Title: Protein content of mouse blastocysts (C57BL/6J x PWK/PhJ) (rows 1–417 of 4171)

Blastocysts are the last preimplantation stage of the mouse embryo, when the outer trophectoderm epithelium and the inner cell mass have formed. These embryos came from C57BL/6J females mated with PWK/PhJ males, were flushed at the 8-cell stage and cultured to the blastocyst stage in KSOM medium. The zona pellucida was removed with acidic Tyrode's solution, and pools of embryos were lysed whole for label-free mass spectrometry.

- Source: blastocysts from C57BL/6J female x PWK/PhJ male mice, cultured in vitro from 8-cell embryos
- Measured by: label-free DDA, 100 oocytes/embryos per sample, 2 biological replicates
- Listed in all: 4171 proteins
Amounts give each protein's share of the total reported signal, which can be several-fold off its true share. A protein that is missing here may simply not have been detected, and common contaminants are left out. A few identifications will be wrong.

Actin, cytoplasmic 2 (Actg1): 3.1%; Heat shock protein HSP 90-alpha (Hsp90aa1): 1.8%; Heat shock cognate 71 kDa protein (Hspa8): 1.7%; Inactive protein-arginine deiminase type-6 (Padi6): 1.3%; Elongation factor 1-alpha 1 (Eef1a1): 1.3%; Heat shock protein HSP 90-beta (Hsp90ab1): 1.1%; L-lactate dehydrogenase B chain (Ldhb): 1.1%; Tubulin beta-4B chain (Tubb4b): 1%; Tubulin alpha-1C chain (Tuba1c): 0.92%; Keratin, type I cytoskeletal 18 (Krt18): 0.9%; ATP synthase F(1) complex catalytic subunit beta, mitochondrial (Atp5f1b): 0.84%; Nucleoplasmin-2 (Npm2): 0.84%; Ubiquitin carboxyl-terminal hydrolase isozyme L1 (Uchl1): 0.77%; Keratin, type II cytoskeletal 8 (Krt8): 0.77%; Histone H2B type 1-C/E/G (H2bc4/H2bc18/H2bc9/…): 0.69%; Prosaposin (Psap): 0.69%.
60 kDa heat shock protein, mitochondrial (Hspd1): 0.68%; Myosin-9 (Myh9): 0.68%; Elongation factor 2 (Eef2): 0.65%; Filamin-B (Flnb): 0.6%; Nucleophosmin (Npm1): 0.59%; Alpha-actinin-4 (Actn4): 0.57%; Histone H4 (H4c1): 0.55%; Glyceraldehyde-3-phosphate dehydrogenase (Gapdh): 0.5%; Malate dehydrogenase, mitochondrial (Mdh2): 0.48%; Clathrin heavy chain 1 (Cltc): 0.46%; Transcription intermediary factor 1-beta (Trim28): 0.46%; Nucleolin (Ncl): 0.45%; Heterogeneous nuclear ribonucleoprotein K (Hnrnpk): 0.43%; Transitional endoplasmic reticulum ATPase (Vcp): 0.42%; Ubiquitin-ribosomal protein eS31 fusion protein (Rps27a): 0.4%; Endoplasmic reticulum chaperone BiP (Hspa5): 0.4%.
ATP synthase F(1) complex subunit alpha, mitochondrial (Atp5f1a): 0.4%; Stress-70 protein, mitochondrial (Hspa9): 0.38%; Large ribosomal subunit protein P2 (Rplp2): 0.37%; NACHT, LRR and PYD domains-containing protein 14 (Nlrp14): 0.36%; Alkaline phosphatase, germ cell type (Alpg): 0.36%; Poly(rC)-binding protein 1 (Pcbp1): 0.35%; Ubiquitin-like modifier-activating enzyme 1 (Uba1): 0.33%; Heterogeneous nuclear ribonucleoprotein A1 (Hnrnpa1): 0.32%; DNA (cytosine-5)-methyltransferase 1 (Dnmt1): 0.32%; Small ribosomal subunit protein RACK1 (Rack1): 0.32%; Endoplasmin (Hsp90b1): 0.31%; Small ribosomal subunit protein uS2 (Rpsa): 0.31%; Peptidyl-prolyl cis-trans isomerase A (Ppia): 0.31%; Eukaryotic initiation factor 4A-I (Eif4a1): 0.31%; Plastin-2 (Lcp1): 0.29%; Fructose-bisphosphate aldolase A (Aldoa): 0.29%.
Creatine kinase B-type (Ckb): 0.29%; ADP/ATP translocase 2 (Slc25a5): 0.28%; 14-3-3 protein zeta/delta (Ywhaz): 0.28%; Myosin-10 (Myh10): 0.27%; Peroxiredoxin-1 (Prdx1): 0.26%; Large ribosomal subunit protein uL4 (Rpl4): 0.25%; Protein disulfide-isomerase A3 (Pdia3): 0.25%; Pyruvate kinase PKM (Pkm): 0.25%; Actin, alpha cardiac muscle 1 (Actc1/Actg2/Acta2/…): 0.25%; Heterogeneous nuclear ribonucleoprotein U (Hnrnpu): 0.24%; Stress-induced-phosphoprotein 1 (Stip1): 0.23%; Histone H2AX (H2ax): 0.23%; Profilin-1 (Pfn1): 0.23%; Protein SET (Set): 0.23%; Heterogeneous nuclear ribonucleoprotein A3 (Hnrnpa3): 0.23%; Nuclear autoantigenic sperm protein (Nasp): 0.22%.
T-complex protein 1 subunit beta (Cct2): 0.22%; Superoxide dismutase [Cu-Zn] (Sod1): 0.22%; Fatty acid-binding protein, heart (Fabp3): 0.22%; Cofilin-1 (Cfl1): 0.22%; Low-density lipoprotein receptor-related protein 2 (Lrp2): 0.21%; Large ribosomal subunit protein uL10 (Rplp0): 0.21%; Sorbitol dehydrogenase (Sord): 0.21%; Histone H1.2 (H1-2): 0.21%; Large ribosomal subunit protein uL30 (Rpl7): 0.21%; Ras GTPase-activating-like protein IQGAP1 (Iqgap1): 0.2%; Galectin-1 (Lgals1): 0.2%; Elongation factor 1-gamma (Eef1g): 0.2%; S-phase kinase-associated protein 1 (Skp1): 0.19%; Calreticulin (Calr): 0.19%; Inositol-3-phosphate synthase 1 (Isyna1): 0.19%; Small ribosomal subunit protein eS4 (Rps4x): 0.19%.
Large ribosomal subunit protein uL3 (Rpl3): 0.19%; Phosphatidylethanolamine-binding protein 1 (Pebp1): 0.18%; Small ribosomal subunit protein uS3 (Rps3): 0.18%; Transketolase (Tkt): 0.18%; Nucleoside diphosphate kinase B (Nme2): 0.18%; Inosine-5'-monophosphate dehydrogenase 2 (Impdh2): 0.18%; Non-selective voltage-gated ion channel VDAC1 (Vdac1): 0.18%; Chloride intracellular channel protein 4 (Clic4): 0.18%; T-complex protein 1 subunit gamma (Cct3): 0.18%; Myb-binding protein 1A (Mybbp1a): 0.17%; Heterogeneous nuclear ribonucleoproteins A2/B1 (Hnrnpa2b1): 0.17%; Polyadenylate-binding protein 1 (Pabpc1): 0.17%; Hypoxanthine-guanine phosphoribosyltransferase (Hprt1): 0.17%; 10 kDa heat shock protein, mitochondrial (Hspe1): 0.17%; Cytosolic non-specific dipeptidase (Cndp2): 0.16%; Large ribosomal subunit protein P1 (Rplp1): 0.16%.
Small ribosomal subunit protein eS8 (Rps8): 0.16%; Small ribosomal subunit protein uS5 (Rps2): 0.16%; Nascent polypeptide-associated complex subunit alpha (Naca): 0.16%; Lambda-crystallin homolog (Cryl1): 0.16%; Rab GDP dissociation inhibitor beta (Gdi2): 0.16%; Betaine--homocysteine S-methyltransferase 1 (Bhmt): 0.16%; T-complex protein 1 subunit epsilon (Cct5): 0.16%; Alpha-aminoadipic semialdehyde synthase, mitochondrial (Aass): 0.16%; Proliferation-associated protein 2G4 (Pa2g4): 0.16%; Importin subunit beta-1 (Kpnb1): 0.16%; Polypyrimidine tract-binding protein 1 (Ptbp1): 0.16%; Catenin alpha-1 (Ctnna1): 0.16%; Large ribosomal subunit protein uL11 (Rpl12): 0.16%; Cytosolic phospholipase A2 gamma (Pla2g4c): 0.15%; Eukaryotic translation initiation factor 5A-1 (Eif5a): 0.15%; Adenylyl cyclase-associated protein 1 (Cap1): 0.15%.
Elongation factor 1-beta (Eef1b): 0.15%; Large ribosomal subunit protein eL6 (Rpl6): 0.15%; Tubulin beta-2B chain (Tubb2b): 0.15%; Elongation factor 1-delta (Eef1d): 0.15%; Heterogeneous nuclear ribonucleoprotein H (Hnrnph1): 0.15%; Heterogeneous nuclear ribonucleoprotein L (Hnrnpl): 0.15%; Radixin (Rdx): 0.15%; Lamin-B1 (Lmnb1): 0.14%; Heat shock 70 kDa protein 4 (Hspa4): 0.14%; T-complex protein 1 subunit theta (Cct8): 0.14%; Aldehyde dehydrogenase, mitochondrial (Aldh2): 0.14%; Aldo-keto reductase family 1 member B1 (Akr1b1): 0.14%; Protein SGT1 homolog (Sugt1): 0.14%; Acetyl-CoA acetyltransferase, mitochondrial (Acat1): 0.14%; Myosin light polypeptide 6 (Myl6): 0.14%; Large ribosomal subunit protein uL18 (Rpl5): 0.14%.
2-oxoglutarate dehydrogenase complex component E1 (Ogdh): 0.14%; Small ribosomal subunit protein eS1 (Rps3a): 0.14%; Electron transfer flavoprotein subunit alpha, mitochondrial (Etfa): 0.14%; 14-3-3 protein epsilon (Ywhae): 0.14%; DNA damage-binding protein 1 (Ddb1): 0.14%; Small ribosomal subunit protein uS11 (Rps14): 0.13%; Hepatoma-derived growth factor (Hdgf): 0.13%; Sodium/potassium-transporting ATPase subunit alpha-1 (Atp1a1): 0.13%; Large ribosomal subunit protein uL22 (Rpl17): 0.13%; Cullin-associated NEDD8-dissociated protein 1 (Cand1): 0.13%; Protein disulfide-isomerase (P4hb): 0.13%; GTP-binding nuclear protein Ran (Ran): 0.13%; MICOS complex subunit Mic60 (Immt): 0.13%; Aconitate hydratase, mitochondrial (Aco2): 0.13%; T-complex protein 1 subunit delta (Cct4): 0.13%; Ras GTPase-activating protein-binding protein 2 (G3bp2): 0.13%.
Small ribosomal subunit protein eS17 (Rps17): 0.13%; 14-3-3 protein sigma (Sfn): 0.12%; Heterogeneous nuclear ribonucleoprotein F (Hnrnpf): 0.12%; Aldose reductase-related protein 2 (Akr1b8): 0.12%; Importin-5 (Ipo5): 0.12%; Leucine-rich PPR motif-containing protein, mitochondrial (Lrpprc): 0.12%; DNA replication licensing factor MCM4 (Mcm4): 0.12%; Glutathione S-transferase omega-1 (Gsto1): 0.12%; KH domain-containing protein 3 (Khdc3): 0.12%; Probable ATP-dependent RNA helicase DDX5 (Ddx5): 0.12%; Heat shock protein 105 kDa (Hsph1): 0.12%; Epithelial cell adhesion molecule (Epcam): 0.12%; Peptidyl-prolyl cis-trans isomerase FKBP4 (Fkbp4): 0.12%; Histone-binding protein RBBP7 (Rbbp7): 0.12%; Large ribosomal subunit protein eL8 (Rpl7a): 0.12%; T-complex protein 1 subunit zeta (Cct6a): 0.12%.
Bifunctional glutamate/proline--tRNA ligase (Eprs1): 0.12%; Dihydrolipoyl dehydrogenase, mitochondrial (Dld): 0.12%; Large ribosomal subunit protein eL18 (Rpl18): 0.11%; Peroxiredoxin-2 (Prdx2): 0.11%; Histone H1.5 (H1-5): 0.11%; Myosin regulatory light chain 12B (Myl12b/Myl9): 0.11%; Actin-related protein 3 (Actr3): 0.11%; WD repeat-containing protein 1 (Wdr1): 0.11%; Cytoplasmic dynein 1 heavy chain 1 (Dync1h1): 0.11%; Proliferating cell nuclear antigen (Pcna): 0.11%; Transcription factor BTF3 (Btf3): 0.11%; High mobility group protein B1 (Hmgb1): 0.11%; Eukaryotic translation initiation factor 4 gamma 1 (Eif4g1): 0.11%; Adenosylhomocysteinase (Ahcy): 0.11%; A-kinase anchor protein 12 (Akap12): 0.11%; Heterogeneous nuclear ribonucleoproteins C1/C2 (Hnrnpc): 0.11%.
Eukaryotic translation initiation factor 3 subunit A (Eif3a): 0.11%; 4-trimethylaminobutyraldehyde dehydrogenase (Aldh9a1): 0.11%; Spectrin alpha chain, non-erythrocytic 1 (Sptan1): 0.11%; Reticulon-4 (Rtn4): 0.11%; Zona pellucida sperm-binding protein 1 (Zp1): 0.1%; Transgelin-2 (Tagln2): 0.1%; Lon protease homolog, mitochondrial (Lonp1): 0.1%; Alpha-aminoadipic semialdehyde dehydrogenase (Aldh7a1): 0.1%; Isocitrate dehydrogenase [NAD] subunit alpha, mitochondrial (Idh3a): 0.1%; T-complex protein 1 subunit eta (Cct7): 0.1%; Large ribosomal subunit protein uL23 (Rpl23a): 0.1%; Large ribosomal subunit protein uL2 (Rpl8): 0.1%; 14-3-3 protein gamma (Ywhag): 0.1%; DnaJ homolog subfamily A member 1 (Dnaja1): 0.1%; Small ribosomal subunit protein uS10 (Rps20): 0.1%; Prohibitin 1 (Phb1): 0.1%.
Caprin-1 (Caprin1): 0.1%; Microtubule-actin cross-linking factor 1, isoforms 1/2/3/4 (Macf1): 0.1%; Small ribosomal subunit protein eS7 (Rps7): 0.1%; Alcohol dehydrogenase 1 (Adh1): 0.1%; Cystatin-B (Cstb): 0.1%; Small ribosomal subunit protein eS12 (Rps12): 0.099%; Microtubule-associated protein 4 (Map4): 0.099%; Fumarate hydratase, mitochondrial (Fh): 0.099%; Splicing factor, proline- and glutamine-rich (Sfpq): 0.099%; Eukaryotic translation initiation factor 2 subunit 3, X-linked (Eif2s3x): 0.099%; Histone H3.1 (H3c1): 0.098%; Peroxiredoxin-4 (Prdx4): 0.098%; T-complex protein 1 subunit alpha (Tcp1): 0.097%; 26S proteasome non-ATPase regulatory subunit 2 (Psmd2): 0.097%; Cathepsin D (Ctsd): 0.097%; Alpha-enolase (Eno1): 0.097%.
Sorting nexin-2 (Snx2): 0.096%; Citrate synthase, mitochondrial (Cs): 0.095%; Nucleolar RNA helicase 2 (Ddx21): 0.094%; High mobility group protein B2 (Hmgb2): 0.094%; SERPINE1 mRNA-binding protein 1 (Serbp1): 0.094%; Alanine--tRNA ligase, cytoplasmic (Aars1): 0.094%; Heterogeneous nuclear ribonucleoprotein M (Hnrnpm): 0.094%; Small ribosomal subunit protein uS4 (Rps9): 0.093%; Bisphosphoglycerate mutase (Bpgm): 0.093%; Elongation factor Tu, mitochondrial (Tufm): 0.092%; Electron transfer flavoprotein subunit beta (Etfb): 0.092%; Heterogeneous nuclear ribonucleoprotein A/B (Hnrnpab): 0.091%; Prelamin-A/C (Lmna): 0.091%; Annexin A6 (Anxa6): 0.091%; Aspartate aminotransferase, cytoplasmic (Got1): 0.091%; Beta-actin-like protein 2 (Actbl2): 0.091%.
Argininosuccinate synthase (Ass1): 0.09%; Disabled homolog 2 (Dab2): 0.089%; Ganglioside GM2 activator (Gm2a): 0.089%; Small ribosomal subunit protein uS17 (Rps11): 0.089%; ADP-sugar pyrophosphatase (Nudt5): 0.088%; AP-1 complex subunit beta-1 (Ap1b1): 0.088%; AP-2 complex subunit alpha-2 (Ap2a2): 0.088%; Large ribosomal subunit protein uL5 (Rpl11): 0.088%; Tropomyosin alpha-3 chain (Tpm3): 0.088%; Small ribosomal subunit protein eS6 (Rps6): 0.088%; Triosephosphate isomerase (Tpi1): 0.088%; Small ribosomal subunit protein eS19 (Rps19): 0.088%; Major vault protein (Mvp): 0.087%; Large ribosomal subunit protein uL14 (Rpl23): 0.087%; Glycerol-3-phosphate dehydrogenase 1-like protein (Gpd1l): 0.087%; Translationally-controlled tumor protein (Tpt1): 0.086%.
Calnexin (Canx): 0.086%; Pyruvate dehydrogenase E1 component subunit beta, mitochondrial (Pdhb): 0.086%; Large ribosomal subunit protein uL6 (Rpl9): 0.086%; Large ribosomal subunit protein uL16 (Rpl10): 0.086%; Large ribosomal subunit protein uL1 (Rpl10a): 0.085%; ATP-dependent RNA helicase DDX3X (Ddx3x/D1Pas1): 0.085%; Eukaryotic translation initiation factor 2 subunit 2 (Eif2s2): 0.085%; Large ribosomal subunit protein eL27 (Rpl27): 0.085%; NACHT, LRR and PYD domains-containing protein 5 (Nlrp5): 0.084%; Proteasome subunit alpha type-5 (Psma5): 0.083%; Adenylate kinase 4, mitochondrial (Ak4): 0.083%; Fatty acid-binding protein 5 (Fabp5): 0.083%; 26S proteasome non-ATPase regulatory subunit 1 (Psmd1): 0.083%; Small ribosomal subunit protein uS15 (Rps13): 0.082%; Heterogeneous nuclear ribonucleoprotein A0 (Hnrnpa0): 0.081%; NACHT, LRR and PYD domains-containing protein 4F (Nlrp4f): 0.081%.
Annexin A2 (Anxa2): 0.08%; Sorting nexin-5 (Snx5): 0.079%; Small ribosomal subunit protein uS13 (Rps18): 0.079%; ATP-dependent RNA helicase DDX39A (Ddx39a): 0.079%; Hexokinase-2 (Hk2): 0.079%; Large ribosomal subunit protein eL31 (Rpl31): 0.079%; Prolyl endopeptidase (Prep): 0.078%; Glucose-6-phosphate 1-dehydrogenase X (G6pdx): 0.078%; Peroxisomal trans-2-enoyl-CoA reductase (Pecr): 0.078%; Complement component 1 Q subcomponent-binding protein, mitochondrial (C1qbp): 0.078%; Far upstream element-binding protein 2 (Khsrp): 0.077%; Alpha-2-macroglobulin receptor-associated protein (Lrpap1): 0.077%; Trifunctional enzyme subunit alpha, mitochondrial (Hadha): 0.077%; Histone H1.1 (H1-1): 0.077%; Cytochrome b-c1 complex subunit 1, mitochondrial (Uqcrc1): 0.077%; Catenin beta-1 (Ctnnb1): 0.077%.
Calponin-3 (Cnn3): 0.077%; RNA cytosine C(5)-methyltransferase NSUN2 (Nsun2): 0.076%; C-1-tetrahydrofolate synthase, cytoplasmic (Mthfd1): 0.076%; TAR DNA-binding protein 43 (Tardbp): 0.076%; Heterogeneous nuclear ribonucleoprotein D0 (Hnrnpd): 0.075%; ATP-dependent RNA helicase A (Dhx9): 0.075%; Serine/threonine-protein phosphatase 2A 65 kDa regulatory subunit A alpha isoform (Ppp2r1a): 0.075%; Pre-mRNA-processing factor 19 (Prpf19): 0.074%; Plectin (Plec): 0.074%; 14-3-3 protein theta (Ywhaq): 0.074%; Phosphoserine aminotransferase (Psat1): 0.074%; Transducin-like enhancer protein 6 (Tle6): 0.074%; Cysteine and glycine-rich protein 1 (Csrp1): 0.074%; Glutathione S-transferase P 1 (Gstp1): 0.073%; Prothymosin alpha (Ptma): 0.073%; Tubulin alpha-1A chain (Tuba1a): 0.073%.
ATP synthase peripheral stalk subunit d, mitochondrial (Atp5pd): 0.073%; Proteasome adapter and scaffold protein ECM29 (Ecpas): 0.072%; Programmed cell death 6-interacting protein (Pdcd6ip): 0.072%; Small ribosomal subunit protein uS7 (Rps5): 0.071%; Proteasome subunit alpha type-7 (Psma7): 0.071%; Talin-1 (Tln1): 0.071%; Solute carrier family 25 member 3 (Slc25a3): 0.07%; Dihydrolipoyllysine-residue acetyltransferase component of pyruvate dehydrogenase complex, mitochondrial (Dlat): 0.069%; Eukaryotic translation initiation factor 2 subunit 1 (Eif2s1): 0.069%; Y-box-binding protein 1 (Ybx1): 0.069%; ATP synthase peripheral stalk subunit OSCP, mitochondrial (Atp5po): 0.069%; Glycerol-3-phosphate dehydrogenase, mitochondrial (Gpd2): 0.069%; 26S proteasome regulatory subunit 6A (Psmc3): 0.069%; Superoxide dismutase [Mn], mitochondrial (Sod2): 0.069%; Non-selective voltage-gated ion channel VDAC3 (Vdac3): 0.069%; Adenylate kinase 2, mitochondrial (Ak2): 0.068%.
Non-selective voltage-gated ion channel VDAC2 (Vdac2): 0.067%; Matrin-3 (Matr3): 0.067%; Serine/threonine-protein phosphatase PP1-alpha catalytic subunit (Ppp1ca): 0.067%; Nucleolar protein 56 (Nop56): 0.067%; Cysteine-rich protein 2 (Crip2): 0.067%; Enoyl-[acyl-carrier-protein] reductase, mitochondrial (Mecr): 0.067%; Dihydrolipoyllysine-residue succinyltransferase component of 2-oxoglutarate dehydrogenase complex, mitochondrial (Dlst): 0.067%; DNA mismatch repair protein Msh2 (Msh2): 0.067%; Acidic leucine-rich nuclear phosphoprotein 32 family member B (Anp32b): 0.067%; 26S proteasome non-ATPase regulatory subunit 11 (Psmd11): 0.067%; NPC intracellular cholesterol transporter 2 (Npc2): 0.067%; Prohibitin-2 (Phb2): 0.066%; Glucose-6-phosphate isomerase (Gpi): 0.066%; Large ribosomal subunit protein eL13 (Rpl13): 0.066%; Small ribosomal subunit protein eS25 (Rps25): 0.065%; Protein NDRG1 (Ndrg1): 0.065%.
V-type proton ATPase catalytic subunit A (Atp6v1a): 0.065%; 6-phosphogluconate dehydrogenase, decarboxylating (Pgd): 0.065%; Exportin-1 (Xpo1): 0.065%; ADP-ribosylation factor 1 (Arf1/Arf3): 0.065%; Nucleoprotein TPR (Tpr): 0.065%; Leucine-rich repeat-containing protein 59 (Lrrc59): 0.065%; 3-ketoacyl-CoA thiolase, mitochondrial (Acaa2): 0.065%; RuvB-like 1 (Ruvbl1): 0.064%; E3 ubiquitin-protein ligase UBR4 (Ubr4): 0.064%; Small ribosomal subunit protein uS9 (Rps16): 0.064%; Eukaryotic translation initiation factor 3 subunit B (Eif3b): 0.064%; Enoyl-CoA hydratase domain-containing protein 2, mitochondrial (Echdc2): 0.064%; Vigilin (Hdlbp): 0.064%; Staphylococcal nuclease domain-containing protein 1 (Snd1): 0.064%; Cytochrome b-c1 complex subunit 2, mitochondrial (Uqcrc2): 0.064%; UV excision repair protein RAD23 homolog B (Rad23b): 0.063%.
Nuclear mitotic apparatus protein 1 (Numa1): 0.063%; Protein disulfide-isomerase A6 (Pdia6): 0.063%; Pyruvate dehydrogenase E1 component subunit alpha, somatic form, mitochondrial (Pdha1): 0.063%; D-3-phosphoglycerate dehydrogenase (Phgdh): 0.063%; 116 kDa U5 small nuclear ribonucleoprotein component (Eftud2): 0.062%; Tropomyosin alpha-4 chain (Tpm4): 0.062%; Large ribosomal subunit protein eL15 (Rpl15): 0.061%; Heterogeneous nuclear ribonucleoprotein Q (Syncrip): 0.061%; DNA topoisomerase 2-alpha (Top2a): 0.061%; Eukaryotic translation initiation factor 3 subunit L (Eif3l): 0.061%; Splicing factor 3B subunit 1 (Sf3b1): 0.061%; Large ribosomal subunit protein eL19 (Rpl19): 0.061%; Small ribosomal subunit protein eS10 (Rps10): 0.061%; Cadherin-1 (Cdh1): 0.06%; EH domain-containing protein 1 (Ehd1): 0.06%; DNA replication licensing factor MCM3 (Mcm3): 0.059%.
Large ribosomal subunit protein eL20 (Rpl18a): 0.059%; U5 small nuclear ribonucleoprotein 200 kDa helicase (Snrnp200): 0.059%; Pre-mRNA-processing-splicing factor 8 (Prpf8): 0.059%; Large ribosomal subunit protein eL14 (Rpl14): 0.059%; Phosphoglycerate kinase 1 (Pgk1): 0.058%; Thimet oligopeptidase (Thop1): 0.058%; Arginine--tRNA ligase, cytoplasmic (Rars1): 0.058%; Fructose-1,6-bisphosphatase isozyme 2 (Fbp2): 0.058%; Large ribosomal subunit protein uL15 (Rpl27a): 0.058%; Large ribosomal subunit protein eL22 (Rpl22): 0.058%; Developmental pluripotency-associated protein 5A (Dppa5a/Dppa5b): 0.058%; GMP synthase [glutamine-hydrolyzing] (Gmps): 0.058%; Thymosin beta-10 (Tmsb10): 0.058%; Ubiquitin carboxyl-terminal hydrolase 5 (Usp5): 0.057%; Thioredoxin (Txn): 0.057%; Acidic leucine-rich nuclear phosphoprotein 32 family member A (Anp32a): 0.057%.
SUMO-activating enzyme subunit 2 (Uba2): 0.057%; Exportin-2 (Cse1l): 0.057%; AP-2 complex subunit beta (Ap2b1): 0.057%; Ubiquitin carboxyl-terminal hydrolase 14 (Usp14): 0.057%; Asparagine--tRNA ligase, cytoplasmic (Nars1): 0.057%; Creatine kinase U-type, mitochondrial (Ckmt1): 0.056%; Ribosomal L1 domain-containing protein 1 (Rsl1d1): 0.056%; Phospholipase A-2-activating protein (Plaa): 0.056%; Vesicle-fusing ATPase (Nsf): 0.056%; Bifunctional purine biosynthesis protein ATIC (Atic): 0.056%; Glutamyl aminopeptidase (Enpep): 0.056%; DNA replication licensing factor MCM6 (Mcm6): 0.056%; Rho GDP-dissociation inhibitor 1 (Arhgdia): 0.056%; Y-box-binding protein 2 (Ybx2): 0.055%; Phosphoglycerate mutase 1 (Pgam1): 0.055%; Ras-related protein Rab-1A (Rab1a): 0.055%.
26S proteasome regulatory subunit 6B (Psmc4): 0.055%; F-actin-capping protein subunit alpha-2 (Capza2): 0.055%; Glycine dehydrogenase (decarboxylating), mitochondrial (Gldc): 0.055%; Splicing factor U2AF 65 kDa subunit (U2af2): 0.055%; Aldo-keto reductase family 1 member A1 (Akr1a1): 0.055%; Normal mucosa of esophagus-specific gene 1 protein (Nmes1): 0.055%; Presequence protease, mitochondrial (Pitrm1): 0.054%; V-type proton ATPase subunit B, brain isoform (Atp6v1b2): 0.054%; Protein disulfide-isomerase A4 (Pdia4): 0.054%; Glycine--tRNA ligase (Gars1): 0.054%; Ran-specific GTPase-activating protein (Ranbp1): 0.054%; 26S proteasome regulatory subunit 4 (Psmc1): 0.054%; Importin-7 (Ipo7): 0.054%; Dolichyl-diphosphooligosaccharide--protein glycosyltransferase subunit 1 (Rpn1): 0.054%; Alpha-actinin-1 (Actn1): 0.053%; 26S proteasome regulatory subunit 7 (Psmc2): 0.053%.
Sorting nexin-1 (Snx1): 0.053%; Filamin-A (Flna): 0.053%; Dolichyl-diphosphooligosaccharide--protein glycosyltransferase subunit 2 (Rpn2): 0.053%; Lysophospholipase D GDPD1 (Gdpd1): 0.053%; Peroxiredoxin-5, mitochondrial (Prdx5): 0.052%; Small ribosomal subunit protein eS28 (Rps28): 0.052%; Transaldolase (Taldo1): 0.052%; Poly(rC)-binding protein 2 (Pcbp2): 0.052%; Protein phosphatase 1G (Ppm1g): 0.052%; Prostaglandin E synthase 3 (Ptges3): 0.052%; Ras-related protein Rab-14 (Rab14): 0.052%; Large ribosomal subunit protein eL30 (Rpl30): 0.052%; Glutamate dehydrogenase 1, mitochondrial (Glud1): 0.051%; Calmodulin-3 (Calm3/Calm2/Calm1/…): 0.051%; Glutaredoxin-3 (Glrx3): 0.051%; Annexin A7 (Anxa7): 0.051%.
Cytosol aminopeptidase (Lap3): 0.051%.

Cytoskeletal actin and tubulins, HSP70/HSP90 chaperones and translation elongation factors rank near the top, as expected for a rapidly growing embryo. Maternally supplied oocyte proteins such as PADI6, nucleoplasmin-2 (NPM2) and NLRP14 remain among the more abundant proteins, consistent with the long persistence of stockpiled oocyte proteins. Keratins 8 and 18 reflect the newly formed epithelial trophectoderm, while germ-cell-type alkaline phosphatase is a marker of the pluripotent inner cell mass.